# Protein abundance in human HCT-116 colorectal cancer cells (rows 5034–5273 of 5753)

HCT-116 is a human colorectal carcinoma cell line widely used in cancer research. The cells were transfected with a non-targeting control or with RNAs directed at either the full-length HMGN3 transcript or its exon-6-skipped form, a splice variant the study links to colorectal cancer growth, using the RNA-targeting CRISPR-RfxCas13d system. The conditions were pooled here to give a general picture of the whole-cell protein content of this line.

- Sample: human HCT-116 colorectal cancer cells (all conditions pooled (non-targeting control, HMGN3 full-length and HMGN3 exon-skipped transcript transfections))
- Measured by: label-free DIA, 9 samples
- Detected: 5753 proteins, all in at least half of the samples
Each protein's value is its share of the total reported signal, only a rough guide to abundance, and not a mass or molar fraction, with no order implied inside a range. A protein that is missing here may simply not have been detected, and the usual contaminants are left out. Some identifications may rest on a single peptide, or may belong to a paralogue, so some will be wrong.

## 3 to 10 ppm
gene,protein name
AAR2,Protein AAR2 homolog
ABCD1,ATP-binding cassette sub-family D member 1
AGO3,Protein argonaute-3
AKT1,RAC-alpha serine/threonine-protein kinase
AKT1S1,Proline-rich AKT1 substrate 1
ALDH3B1,Aldehyde dehydrogenase family 3 member B1
ALKBH1,Nucleic acid dioxygenase ALKBH1
ALKBH4,Alpha-ketoglutarate-dependent dioxygenase alkB homolog 4
ANKRD11,Ankyrin repeat domain-containing protein 11
ANKRD13A,Ankyrin repeat domain-containing protein 13A
ANKS1A,Ankyrin repeat and SAM domain-containing protein 1A
APTX,Aprataxin
ARAF,Serine/threonine-protein kinase A-Raf
ARHGAP26,Rho GTPase-activating protein 26
ARHGAP5,Rho GTPase-activating protein 5
ARHGEF18,Rho guanine nucleotide exchange factor 18
ATG13,Autophagy-related protein 13
B3GNT3,"N-acetyllactosaminide beta-1,3-N-acetylglucosaminyltransferase 3"
BABAM2,BRISC and BRCA1-A complex member 2
BAP1,Ubiquitin carboxyl-terminal hydrolase BAP1
BCAM,Basal cell adhesion molecule
BCKDHA,"2-oxoisovalerate dehydrogenase subunit alpha, mitochondrial"
BLOC1S4,Biogenesis of lysosome-related organelles complex 1 subunit 4
BOD1,Biorientation of chromosomes in cell division protein 1
BRAWNIN,
BRD3,Bromodomain-containing protein 3
BRMS1,Breast cancer metastasis-suppressor 1
BRPF1,Peregrin
BUB1,Mitotic checkpoint serine/threonine-protein kinase BUB1
C18orf25,
C1orf232,Uncharacterized protein C1orf232
C2CD2L,Phospholipid transfer protein C2CD2L
C2orf69,Mitochondrial protein C2orf69
CALCOCO2,Calcium-binding and coiled-coil domain-containing protein 2
CASC3,Protein CASC3
CCDC186,Coiled-coil domain-containing protein 186
CCNT2,Cyclin-T2
CD82,CD82 antigen
CDCA7L,Cell division cycle-associated 7-like protein
CDK13,Cyclin-dependent kinase 13
CENATAC,Centrosomal AT-AC splicing factor
CHD3,Chromodomain-helicase-DNA-binding protein 3
CIC,Protein capicua homolog
CLMN,Calmin
CNOT7,CCR4-NOT transcription complex subunit 7
COG7,Conserved oligomeric Golgi complex subunit 7
COMMD1,COMM domain-containing protein 1
COMMD10,COMM domain-containing protein 10
COMMD7,COMM domain-containing protein 7
CORO7,Coronin-7
CRYZL1,Quinone oxidoreductase-like protein 1
CTC1,CST complex subunit CTC1
CWC25,Pre-mRNA-splicing factor CWC25 homolog
CYB5R2,NADH-cytochrome b5 reductase 2
CYFIP2,Cytoplasmic FMR1-interacting protein 2
DALRD3,DALR anticodon-binding domain-containing protein 3
DCAF11,DDB1- and CUL4-associated factor 11
DDHD1,Phospholipase DDHD1
DDX58,
DHX34,Probable ATP-dependent RNA helicase DHX34
DNMT3A,DNA (cytosine-5)-methyltransferase 3A
DNMT3B,DNA (cytosine-5)-methyltransferase 3B
DUS1L,tRNA-dihydrouridine(16/17) synthase [NAD(P)(+)]-like
DUSP11,RNA/RNP complex-1-interacting phosphatase
EDEM3,ER degradation-enhancing alpha-mannosidase-like protein 3
EEF2K,Eukaryotic elongation factor 2 kinase
ELK1,ETS domain-containing protein Elk-1
ELMO2,Engulfment and cell motility protein 2
EPB41L5,Band 4.1-like protein 5
EPHB2,Ephrin type-B receptor 2
ERCC5,DNA excision repair protein ERCC-5
ESPL1,Separin
FAM107B,Protein FAM107B
FAM171A2,Protein FAM171A2
FAM241A,Uncharacterized protein FAM241A
FASTKD1,"FAST kinase domain-containing protein 1, mitochondrial"
FBRS,Probable fibrosin-1
FBXO2,F-box only protein 2
FNTB,Protein farnesyltransferase subunit beta
FRA10AC1,Protein FRA10AC1
FRMD5,FERM domain-containing protein 5
FZR1,Fizzy-related protein homolog
GLT8D1,Glycosyltransferase 8 domain-containing protein 1
GLUL,Glutamine synthetase
GPBP1L1,Vasculin-like protein 1
GRAMD1A,Protein Aster-A
GSPT2,Eukaryotic peptide chain release factor GTP-binding subunit ERF3B
HAUS3,HAUS augmin-like complex subunit 3
HERPUD1,Homocysteine-responsive endoplasmic reticulum-resident ubiquitin-like domain member 1 protein
HTT,Huntingtin
ICE2,Little elongation complex subunit 2
IMPACT,Protein IMPACT
IPO13,Importin-13
IRS2,Insulin receptor substrate 2
ITCH,E3 ubiquitin-protein ligase Itchy homolog
JADE2,E3 ubiquitin-protein ligase Jade-2
KANK2,KN motif and ankyrin repeat domain-containing protein 2
KDM1B,Lysine-specific histone demethylase 2
KDSR,3-ketodihydrosphingosine reductase
KIF3B,Kinesin-like protein KIF3B
KLC4,Kinesin light chain 4
KLF13,Krueppel-like factor 13
KLHL36,Kelch-like protein 36
KNOP1,Lysine-rich nucleolar protein 1
KTI12,Protein KTI12 homolog
LAMA5,Laminin subunit alpha-5
LENG8,Leukocyte receptor cluster member 8
LGALSL,Galectin-related protein
LIN37,Protein lin-37 homolog
LRATD2,Protein LRATD2
LTBP4,Latent-transforming growth factor beta-binding protein 4
LYRM4,LYR motif-containing protein 4
MALT1,Mucosa-associated lymphoid tissue lymphoma translocation protein 1
MAP3K20,Mitogen-activated protein kinase kinase kinase 20
MAP4K3,Mitogen-activated protein kinase kinase kinase kinase 3
MAPKAPK3,MAP kinase-activated protein kinase 3
MARK3,MAP/microtubule affinity-regulating kinase 3
MCC,Colorectal mutant cancer protein
MMAB,Corrinoid adenosyltransferase MMAB
MOSPD2,Motile sperm domain-containing protein 2
MRE11,Double-strand break repair protein MRE11
MTFR1,Mitochondrial fission regulator 1
MTM1,Myotubularin
MTMR2,"Phosphatidylinositol-3,5-bisphosphate 3-phosphatase MTMR2"
MVB12A,Multivesicular body subunit 12A
MYL9,Myosin regulatory light polypeptide 9
MYO5A,Unconventional myosin-Va
N4BP1,NEDD4-binding protein 1
N6AMT1,
NAA16,"N-alpha-acetyltransferase 16, NatA auxiliary subunit"
NDEL1,Nuclear distribution protein nudE-like 1
NFKBIE,NF-kappa-B inhibitor epsilon
NHSL1,NHS-like protein 1
NISCH,Nischarin
NMI,N-myc-interactor
NOS1,Nitric oxide synthase 1
NSD3,Histone-lysine N-methyltransferase NSD3
NUB1,NEDD8 ultimate buster 1
NUBP2,Cytosolic Fe-S cluster assembly factor NUBP2
OSBPL10,Oxysterol-binding protein-related protein 10
OSBPL5,Oxysterol-binding protein-related protein 5
P3H3,Prolyl 3-hydroxylase 3
PAFAH2,"Platelet-activating factor acetylhydrolase 2, cytoplasmic"
PAK6,Serine/threonine-protein kinase PAK 6
PAPOLG,Poly(A) polymerase gamma
PARG,Poly(ADP-ribose) glycohydrolase
PARVB,Beta-parvin
PASK,PAS domain-containing serine/threonine-protein kinase
PHF20L1,PHD finger protein 20-like protein 1
PHF8,Histone lysine demethylase PHF8
PIGU,GPI-anchor transamidase component PIGU
PITHD1,PITH domain-containing protein 1
PKIG,cAMP-dependent protein kinase inhibitor gamma
PLEKHO2,Pleckstrin homology domain-containing family O member 2
POGLUT2,Protein O-glucosyltransferase 2
POLR1F,DNA-directed RNA polymerase I subunit RPA43
POMK,Protein O-mannose kinase
PPP2R5A,Serine/threonine-protein phosphatase 2A 56 kDa regulatory subunit alpha isoform
PPT1,Palmitoyl-protein thioesterase 1
PRDM10,PR domain zinc finger protein 10
PRKCA,Protein kinase C alpha type
PRKCI,Protein kinase C iota type
PRPS1,Ribose-phosphate pyrophosphokinase 1
PRR12,Proline-rich protein 12
PTPN3,Tyrosine-protein phosphatase non-receptor type 3
QSOX1,Sulfhydryl oxidase 1
RAB4B,Ras-related protein Rab-4B
RABEP2,Rab GTPase-binding effector protein 2
RABGAP1L,
RABL3,Rab-like protein 3
RALBP1,RalA-binding protein 1
RANGRF,Ran guanine nucleotide release factor
RCOR3,REST corepressor 3
RELB,Transcription factor RelB
REPIN1,DNA-binding protein REPIN1
RHOC,Rho-related GTP-binding protein RhoC
RHPN2,Rhophilin-2
RIOK2,Serine/threonine-protein kinase RIO2
RNF123,E3 ubiquitin-protein ligase RNF123
RNF138,E3 ubiquitin-protein ligase RNF138
RNF169,E3 ubiquitin-protein ligase RNF169
RNF170,E3 ubiquitin-protein ligase RNF170
RPAP2,Putative RNA polymerase II subunit B1 CTD phosphatase RPAP2
RPP25,Ribonuclease P protein subunit p25
RPP25L,Ribonuclease P protein subunit p25-like protein
RSRC1,Serine/Arginine-related protein 53
SDR39U1,Epimerase family protein SDR39U1
SEC14L2,SEC14-like protein 2
SETMAR,Histone-lysine N-methyltransferase SETMAR
SIGIRR,Single Ig IL-1-related receptor
SLC16A7,Monocarboxylate transporter 2
SLC20A2,Sodium-dependent phosphate transporter 2
SLC25A25,Mitochondrial adenyl nucleotide antiporter SLC25A25
SLC25A29,Mitochondrial basic amino acids transporter
SLC33A1,Acetyl-coenzyme A transporter 1
SMG1,Serine/threonine-protein kinase SMG1
SNX7,Sorting nexin-7
SNX8,Sorting nexin-8
SORT1,Sortilin
SPATA33,Spermatogenesis-associated protein 33
ST3GAL4,"CMP-N-acetylneuraminate-beta-galactosamide-alpha-2,3-sialyltransferase 4"
STARD10,START domain-containing protein 10
STING1,Stimulator of interferon genes protein
STK4,Serine/threonine-protein kinase 4
STX16,Syntaxin-16
SYNGR1,Synaptogyrin-1
SYTL1,Synaptotagmin-like protein 1
TAB2,TGF-beta-activated kinase 1 and MAP3K7-binding protein 2
TBC1D8B,TBC1 domain family member 8B
TCHH,Trichohyalin
TDRD3,Tudor domain-containing protein 3
TERF1,Telomeric repeat-binding factor 1
TESC,Calcineurin B homologous protein 3
TFAP4,Transcription factor AP-4
TIMM10B,Mitochondrial import inner membrane translocase subunit Tim10 B
TMEM161A,Transmembrane protein 161A
TMEM184A,Transmembrane protein 184A
TNRC6A,Trinucleotide repeat-containing gene 6A protein
TPD52L1,Tumor protein D53
TRIAP1,TP53-regulated inhibitor of apoptosis 1
TRIM32,E3 ubiquitin-protein ligase TRIM32
TRIM60,Tripartite motif-containing protein 60
TTYH3,Protein tweety homolog 3
TXN2,"Thioredoxin, mitochondrial"
USF2,Upstream stimulatory factor 2
USP16,Ubiquitin carboxyl-terminal hydrolase 16
USP28,Ubiquitin carboxyl-terminal hydrolase 28
VIPAS39,Spermatogenesis-defective protein 39 homolog
VPS39,Vam6/Vps39-like protein
VPS50,Syndetin
WASHC2A,WASH complex subunit 2A
WDR13,WD repeat-containing protein 13
WDR41,WD repeat-containing protein 41
WDR45B,WD repeat domain phosphoinositide-interacting protein 3
YEATS2,YEATS domain-containing protein 2
ZBTB16,Zinc finger and BTB domain-containing protein 16
ZCCHC17,Zinc finger CCHC domain-containing protein 17
ZFC3H1,Zinc finger C3H1 domain-containing protein
ZNF277,Zinc finger protein 277
ZNHIT6,Box C/D snoRNA protein 1